## CELE_Y65B4A.8 – Cytidyltransferase-like domain-containing protein, Caenorhabditis elegans

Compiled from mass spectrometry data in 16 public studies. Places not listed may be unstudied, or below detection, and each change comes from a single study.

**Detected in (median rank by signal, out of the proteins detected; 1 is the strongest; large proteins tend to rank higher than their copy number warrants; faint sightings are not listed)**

  young adult [#1700 of 5200 (2 studies, 960 to 2400)]
  whole animal [#1800 of 4700 (4 studies, 1300 to 2600)]
  dauer larva [#1500 of 3100 (1 study)]
  larva [#2000 of 3300 (1 study)]
  whole organism [#2500 of 4500 (3 studies, 2400 to 2700)]
  whole body [#3100 of 5100 (4 studies, 2500 to 3300)]

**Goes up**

  insoluble fraction of lysate from non-synchronized hsp-17 deletion Caenorhabditis elegans heated at 37 °C; added Sip1 vs no added chaperone: 2.8× (n=4)

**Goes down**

  whole daf-2(e1370) mutant Caenorhabditis elegans larvae; L3 larvae (exiting dauer) vs dauer larvae: 2.8× (n=3)
  insoluble protein aggregates from Caenorhabditis elegans; day 6 vs day 0, wild type: 1.6× (n=3)
  soluble fraction of lysate from non-synchronized hsp-17 deletion Caenorhabditis elegans heated at 37 °C; added Hsp17 vs no added chaperone: 1.6× (n=4)
  soluble fraction of lysate from non-synchronized hsp-17 deletion Caenorhabditis elegans heated at 37 °C; added Sip1 vs no added chaperone: 1.9× (n=4)